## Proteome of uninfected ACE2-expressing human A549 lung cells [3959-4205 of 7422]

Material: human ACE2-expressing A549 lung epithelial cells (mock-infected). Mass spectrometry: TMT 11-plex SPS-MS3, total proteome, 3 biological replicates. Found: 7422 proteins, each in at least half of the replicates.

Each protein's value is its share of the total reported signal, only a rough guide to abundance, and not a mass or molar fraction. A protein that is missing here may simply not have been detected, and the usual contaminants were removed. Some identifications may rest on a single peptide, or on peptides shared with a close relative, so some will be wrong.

GNG11 (Guanine nucleotide-binding protein G(I)/G(S)/G(O) subunit gamma-11): 50 ppm; BORCS6 (BLOC-1-related complex subunit 6): 50 ppm; SLC35F6 (Solute carrier family 35 member F6): 50 ppm; PTPRJ (Receptor-type tyrosine-protein phosphatase eta): 50 ppm; SYF2 (Pre-mRNA-splicing factor SYF2): 50 ppm; AARS2 (Alanine--tRNA ligase, mitochondrial): 50 ppm; ACTR3B (Actin-related protein 3B): 50 ppm; CCN1 (CCN family member 1): 50 ppm; HERC2 (E3 ubiquitin-protein ligase HERC2): 50 ppm; ROR1 (Inactive tyrosine-protein kinase transmembrane receptor ROR1): 50 ppm; BPGM (Bisphosphoglycerate mutase): 50 ppm; TAP2 (Antigen peptide transporter 2): 50 ppm.
COMMD2 (COMM domain-containing protein 2): 50 ppm; CXorf38 (Uncharacterized protein CXorf38): 50 ppm; BLOC1S5 (Biogenesis of lysosome-related organelles complex 1 subunit 5): 50 ppm; YTHDF1 (YTH domain-containing family protein 1): 50 ppm; MT2A (Metallothionein-2): 49 ppm; PLCD3 (1-phosphatidylinositol 4,5-bisphosphate phosphodiesterase delta-3): 49 ppm; LAGE3 (EKC/KEOPS complex subunit LAGE3): 49 ppm; GNL1 (Guanine nucleotide-binding protein-like 1): 49 ppm; CYP20A1 (Cytochrome P450 20A1): 49 ppm; RAB13 (Ras-related protein Rab-13): 49 ppm; POGLUT3 (Protein O-glucosyltransferase 3): 49 ppm; NADK2 (NAD kinase 2, mitochondrial): 49 ppm.
ELOA (Elongin-A): 49 ppm; DHRS11 (Dehydrogenase/reductase SDR family member 11): 49 ppm; CYBC1 (Cytochrome b-245 chaperone 1): 49 ppm; LAMTOR5 (Ragulator complex protein LAMTOR5): 49 ppm; METTL3 (N(6)-adenosine-methyltransferase catalytic subunit METTL3): 49 ppm; PPP2R5A (Serine/threonine-protein phosphatase 2A 56 kDa regulatory subunit alpha isoform): 49 ppm; ECT2 (Protein ECT2): 49 ppm; PPP2R5E (Serine/threonine-protein phosphatase 2A 56 kDa regulatory subunit epsilon isoform): 49 ppm; PI4KA (Phosphatidylinositol 4-kinase alpha): 49 ppm; SF3B6 (Splicing factor 3B subunit 6): 49 ppm; CD81 (CD81 antigen): 49 ppm; SUN2 (SUN domain-containing protein 2): 49 ppm.
NIP7 (60S ribosome subunit biogenesis protein NIP7 homolog): 49 ppm; CDCA8 (Borealin): 49 ppm; ABCG2 (Broad substrate specificity ATP-binding cassette transporter ABCG2): 49 ppm; HPF1 (Histone PARylation factor 1): 49 ppm; WASHC3 (WASH complex subunit 3): 49 ppm; URB2 (Unhealthy ribosome biogenesis protein 2 homolog): 49 ppm; LRRC41 (Leucine-rich repeat-containing protein 41): 49 ppm; VTI1B (Vesicle transport through interaction with t-SNAREs homolog 1B): 49 ppm; CHCHD1 (Small ribosomal subunit protein mS37): 49 ppm; PPP6R1 (Serine/threonine-protein phosphatase 6 regulatory subunit 1): 49 ppm; CYTH3 (Cytohesin-3): 49 ppm; UBE2S (Ubiquitin-conjugating enzyme E2 S): 49 ppm.
ARID2 (AT-rich interactive domain-containing protein 2): 49 ppm; RABGEF1 (Rab5 GDP/GTP exchange factor): 48 ppm; SLC26A2 (Sulfate transporter): 48 ppm; GPATCH8 (G patch domain-containing protein 8): 48 ppm; TIMM23 (Mitochondrial import inner membrane translocase subunit Tim23): 48 ppm; LAMP2 (Lysosome-associated membrane glycoprotein 2): 48 ppm; ARHGEF11 (Rho guanine nucleotide exchange factor 11): 48 ppm; STRIP1 (Striatin-interacting protein 1): 48 ppm; METTL1 (tRNA (guanine-N(7)-)-methyltransferase): 48 ppm; STK4 (Serine/threonine-protein kinase 4): 48 ppm; CHCHD5 (Coiled-coil-helix-coiled-coil-helix domain-containing protein 5): 48 ppm; ISOC1 (Isochorismatase domain-containing protein 1): 48 ppm.
ASS1 (Argininosuccinate synthase): 48 ppm; APOBEC3C (DNA dC->dU-editing enzyme APOBEC-3C): 48 ppm; SNX33 (Sorting nexin-33): 48 ppm; WDFY1 (WD repeat and FYVE domain-containing protein 1): 48 ppm; LRRC8A (Volume-regulated anion channel subunit LRRC8A): 48 ppm; UAP1L1 (UDP-N-acetylhexosamine pyrophosphorylase-like protein 1): 48 ppm; H3-3A (Histone H3.3): 48 ppm; PSMG1 (Proteasome assembly chaperone 1): 48 ppm; USE1 (Vesicle transport protein USE1): 48 ppm; OARD1 (ADP-ribose glycohydrolase OARD1): 48 ppm; CRBN (Protein cereblon): 48 ppm; PHF10 (PHD finger protein 10): 48 ppm.
SLC30A5 (Proton-coupled zinc antiporter SLC30A5): 48 ppm; APTX (Aprataxin): 48 ppm; LPIN1 (Phosphatidate phosphatase LPIN1): 48 ppm; FLAD1 (FAD synthase): 48 ppm; YTHDF2 (YTH domain-containing family protein 2): 48 ppm; CENPB (Major centromere autoantigen B): 48 ppm; HINT3 (Adenosine 5'-monophosphoramidase HINT3): 48 ppm; MRPL10 (Large ribosomal subunit protein uL10m): 48 ppm; TAPBP (Tapasin): 48 ppm; AMIGO2 (Amphoterin-induced protein 2): 48 ppm; TNIK (TRAF2 and NCK-interacting protein kinase): 48 ppm; ERF (ETS domain-containing transcription factor ERF): 47 ppm.
OSBPL11 (Oxysterol-binding protein-related protein 11): 47 ppm; TIMELESS (Protein timeless homolog): 47 ppm; SYT1 (Synaptotagmin-1): 47 ppm; OCLN (Occludin): 47 ppm; COL5A1 (Collagen alpha-1(V) chain): 47 ppm; CDK13 (Cyclin-dependent kinase 13): 47 ppm; UTP23 (rRNA-processing protein UTP23 homolog): 47 ppm; NFATC2IP (NFATC2-interacting protein): 47 ppm; UBL5 (Ubiquitin-like protein 5): 47 ppm; TP53BP2 (Apoptosis-stimulating of p53 protein 2): 47 ppm; UBAC2 (Ubiquitin-associated domain-containing protein 2): 47 ppm; AFG2B (ATPase family gene 2 protein homolog B): 47 ppm.
GALNS (N-acetylgalactosamine-6-sulfatase): 47 ppm; UXT (Protein UXT): 47 ppm; RWDD1 (RWD domain-containing protein 1): 47 ppm; FAM98C (Protein FAM98C): 47 ppm; SUSD2 (Sushi domain-containing protein 2): 47 ppm; EPHB4 (Ephrin type-B receptor 4): 47 ppm; RPUSD3 (Mitochondrial mRNA pseudouridine synthase RPUSD3): 47 ppm; DHPS (Deoxyhypusine synthase): 47 ppm; PTPRS (Receptor-type tyrosine-protein phosphatase S): 47 ppm; PNPLA8 (Calcium-independent phospholipase A2-gamma): 47 ppm; DCTN5 (Dynactin subunit 5): 47 ppm; MTG1 (Mitochondrial ribosome-associated GTPase 1): 47 ppm.
URB1 (Nucleolar pre-ribosomal-associated protein 1): 47 ppm; CXADR (Coxsackievirus and adenovirus receptor): 47 ppm; COBLL1 (Cordon-bleu protein-like 1): 46 ppm; GGNBP2 (Gametogenetin-binding protein 2): 46 ppm; MLF2 (Myeloid leukemia factor 2): 46 ppm; CASTOR2 (Cytosolic arginine sensor for mTORC1 subunit 2): 46 ppm; NIPBL (Nipped-B-like protein): 46 ppm; EIF4ENIF1 (Eukaryotic translation initiation factor 4E transporter): 46 ppm; LLPH (Protein LLP homolog): 46 ppm; ZFP91 (E3 ubiquitin-protein ligase ZFP91): 46 ppm; COG3 (Conserved oligomeric Golgi complex subunit 3): 46 ppm; BRD8 (Bromodomain-containing protein 8): 46 ppm.
AGPAT1 (1-acyl-sn-glycerol-3-phosphate acyltransferase alpha): 46 ppm; SNAPIN (SNARE-associated protein Snapin): 46 ppm; SLC44A1 (Choline transporter-like protein 1): 46 ppm; EZH2 (Histone-lysine N-methyltransferase EZH2): 46 ppm; YIPF3 (Protein YIPF3): 46 ppm; UFSP2 (Ufm1-specific protease 2): 46 ppm; UBE2L6 (Ubiquitin/ISG15-conjugating enzyme E2 L6): 46 ppm; PTPRA (Receptor-type tyrosine-protein phosphatase alpha): 46 ppm; MRPL21 (Large ribosomal subunit protein bL21m): 46 ppm; SERPINB8 (Serpin B8): 46 ppm; CLP1 (Polyribonucleotide 5'-hydroxyl-kinase Clp1): 46 ppm; JAGN1 (Protein jagunal homolog 1): 46 ppm.
PCYT1B (Choline-phosphate cytidylyltransferase B): 46 ppm; SDAD1 (Protein SDA1 homolog): 46 ppm; TANK (TRAF family member-associated NF-kappa-B activator): 46 ppm; ERBB2 (Receptor tyrosine-protein kinase erbB-2): 46 ppm; SMOC1 (SPARC-related modular calcium-binding protein 1): 46 ppm; TSPYL5 (Testis-specific Y-encoded-like protein 5): 46 ppm; PITHD1 (PITH domain-containing protein 1): 46 ppm; DOCK1 (Dedicator of cytokinesis protein 1): 46 ppm; TTI2 (TELO2-interacting protein 2): 46 ppm; ARHGEF40 (Rho guanine nucleotide exchange factor 40): 46 ppm; NAPB (Beta-soluble NSF attachment protein): 46 ppm; MRPL34 (Large ribosomal subunit protein bL34m): 46 ppm.
RBBP5 (Retinoblastoma-binding protein 5): 46 ppm; DNAJC16 (DnaJ homolog subfamily C member 16): 46 ppm; TIMM10 (Mitochondrial import inner membrane translocase subunit Tim10): 46 ppm; PLD6 (Mitochondrial cardiolipin hydrolase): 45 ppm; CAAP1 (Caspase activity and apoptosis inhibitor 1): 45 ppm; CEBPG (CCAAT/enhancer-binding protein gamma): 45 ppm; LRWD1 (Leucine-rich repeat and WD repeat-containing protein 1): 45 ppm; UIMC1 (BRCA1-A complex subunit RAP80): 45 ppm; VSIR (V-type immunoglobulin domain-containing suppressor of T-cell activation): 45 ppm; SOX11 (Transcription factor SOX-11): 45 ppm; CEP131 (Centrosomal protein of 131 kDa): 45 ppm; RHBDD2 (Rhomboid domain-containing protein 2): 45 ppm.
PPP3CB (Serine/threonine-protein phosphatase 2B catalytic subunit beta isoform): 45 ppm; PHF23 (PHD finger protein 23): 45 ppm; NEDD4L (E3 ubiquitin-protein ligase NEDD4-like): 45 ppm; MRPL19 (Large ribosomal subunit protein bL19m): 45 ppm; DMAP1 (DNA methyltransferase 1-associated protein 1): 45 ppm; PRKD1 (Serine/threonine-protein kinase D1): 45 ppm; LTBR (Tumor necrosis factor receptor superfamily member 3): 45 ppm; TSEN34 (tRNA-splicing endonuclease subunit Sen34): 45 ppm; PIK3CB (Phosphatidylinositol 4,5-bisphosphate 3-kinase catalytic subunit beta isoform): 45 ppm; EPM2AIP1 (EPM2A-interacting protein 1): 45 ppm; ERCC3 (General transcription and DNA repair factor IIH helicase/translocase subunit XPB): 45 ppm; RPL36AL (Ribosomal protein eL42-like): 45 ppm.
CHMP4C (Charged multivesicular body protein 4c): 45 ppm; CHD6 (Chromodomain-helicase-DNA-binding protein 6): 45 ppm; COMMD8 (COMM domain-containing protein 8): 45 ppm; ARPP19 (cAMP-regulated phosphoprotein 19): 45 ppm; PYURF (Protein preY, mitochondrial): 45 ppm; NDUFA6 (NADH dehydrogenase [ubiquinone] 1 alpha subcomplex subunit 6): 45 ppm; ANKMY2 (Ankyrin repeat and MYND domain-containing protein 2): 45 ppm; CAMK2G (Calcium/calmodulin-dependent protein kinase type II subunit gamma): 45 ppm; SGTB (Small glutamine-rich tetratricopeptide repeat-containing protein beta): 45 ppm; PDZD11 (PDZ domain-containing protein 11): 45 ppm; CAPN7 (Calpain-7): 45 ppm; GBA2 (Non-lysosomal glucosylceramidase): 45 ppm.
RBM45 (RNA-binding protein 45): 45 ppm; NDUFA11 (NADH dehydrogenase [ubiquinone] 1 alpha subcomplex subunit 11): 45 ppm; EPB41 (Protein 4.1): 45 ppm; PTDSS2 (Phosphatidylserine synthase 2): 45 ppm; NARS2 (Asparaginyl-tRNA synthetase): 45 ppm; HIF1AN (Hypoxia-inducible factor 1-alpha inhibitor): 45 ppm; EP400 (E1A-binding protein p400): 45 ppm; GPATCH4 (G patch domain-containing protein 4): 45 ppm; ZRSR2 (U2 small nuclear ribonucleoprotein auxiliary factor 35 kDa subunit-related protein 2): 44 ppm; L1RE1 (LINE-1 retrotransposable element ORF1 protein): 44 ppm; ALAD (Delta-aminolevulinic acid dehydratase): 44 ppm; WDR81 (WD repeat-containing protein 81): 44 ppm.
MTMR1 (Phosphatidylinositol-3-phosphate phosphatase MTMR1): 44 ppm; TBCC (Tubulin-specific chaperone C): 44 ppm; CLIC5 (Chloride intracellular channel protein 5): 44 ppm; TAP1 (Antigen peptide transporter 1): 44 ppm; CTIF (CBP80/20-dependent translation initiation factor): 44 ppm; SCAF4 (SR-related and CTD-associated factor 4): 44 ppm; BTD (Biotinidase): 44 ppm; YEATS4 (YEATS domain-containing protein 4): 44 ppm; ABCB7 (Iron-sulfur clusters transporter ABCB7, mitochondrial): 44 ppm; CDK9 (Cyclin-dependent kinase 9): 44 ppm; MRPL35 (Large ribosomal subunit protein bL35m): 44 ppm; ERAL1 (GTPase Era, mitochondrial): 44 ppm.
PON3 (Serum paraoxonase/lactonase 3): 44 ppm; VPS37A (Vacuolar protein sorting-associated protein 37A): 44 ppm; UBE4A (Ubiquitin conjugation factor E4 A): 44 ppm; AVEN (Cell death regulator Aven): 44 ppm; DHODH (Dihydroorotate dehydrogenase (quinone), mitochondrial): 44 ppm; OCC1 (Overexpressed in colon carcinoma 1 protein): 44 ppm; TMEM19 (Transmembrane protein 19): 44 ppm; UQCC1 (Ubiquinol-cytochrome c reductase complex assembly factor 1): 44 ppm; PRKAR2B (cAMP-dependent protein kinase type II-beta regulatory subunit): 44 ppm; TMEM165 (Putative divalent cation/proton antiporter TMEM165): 44 ppm; UBXN6 (UBX domain-containing protein 6): 44 ppm; NOC4L (Nucleolar complex protein 4 homolog): 44 ppm.
GPS2 (G protein pathway suppressor 2): 44 ppm; HUS1 (Checkpoint protein HUS1): 44 ppm; DUSP12 (Dual specificity protein phosphatase 12): 44 ppm; ATG5 (Autophagy protein 5): 44 ppm; PRAMEF20 (PRAME family member 20): 44 ppm; RIGI (Antiviral innate immune response receptor RIG-I): 44 ppm; CHD7 (Chromodomain-helicase-DNA-binding protein 7): 44 ppm; BCAS3 (BCAS3 microtubule associated cell migration factor): 44 ppm; MGMT (Methylated-DNA--protein-cysteine methyltransferase): 43 ppm; C2CD5 (C2 domain-containing protein 5): 43 ppm; C18orf21 (UPF0711 protein C18orf21): 43 ppm; PIK3R4 (Phosphoinositide 3-kinase regulatory subunit 4): 43 ppm.
KIN (DNA/RNA-binding protein KIN17): 43 ppm; TFIP11 (Tuftelin-interacting protein 11): 43 ppm; TTF2 (Transcription termination factor 2): 43 ppm; CCDC43 (Coiled-coil domain-containing protein 43): 43 ppm; NOL10 (Nucleolar protein 10): 43 ppm; REEP4 (Receptor expression-enhancing protein 4): 43 ppm; TMEM11 (Transmembrane protein 11, mitochondrial): 43 ppm; TPBG (Trophoblast glycoprotein): 43 ppm; DNAJC17 (DnaJ homolog subfamily C member 17): 43 ppm; BECN1 (Beclin-1): 43 ppm; IGF2 (Insulin-like growth factor 2): 43 ppm; FBN2 (Fibrillin-2): 43 ppm.
SMPD4 (Sphingomyelin phosphodiesterase 4): 43 ppm; MAP3K20 (Mitogen-activated protein kinase kinase kinase 20): 43 ppm; LTN1 (E3 ubiquitin-protein ligase listerin): 43 ppm; SYNGR2 (Synaptogyrin-2): 43 ppm; COG8 (Conserved oligomeric Golgi complex subunit 8): 43 ppm; FAM210A (Protein FAM210A): 43 ppm; NDUFA13 (NADH dehydrogenase [ubiquinone] 1 alpha subcomplex subunit 13): 43 ppm.